# PF3D7_0818400, rRNA-processing protein FCF1, putative in Plasmodium falciparum

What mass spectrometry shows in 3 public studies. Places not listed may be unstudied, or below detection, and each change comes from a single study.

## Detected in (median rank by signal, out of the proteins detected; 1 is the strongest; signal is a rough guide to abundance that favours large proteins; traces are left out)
  asexual blood stage (Plasmodium falciparum with Homo sapiens)  no. 2200 of 5900 (1 study)
  cultured cells  no. 2200 of 3600 (1 study)
  gametocytes  no. 2500 of 4300 (1 study)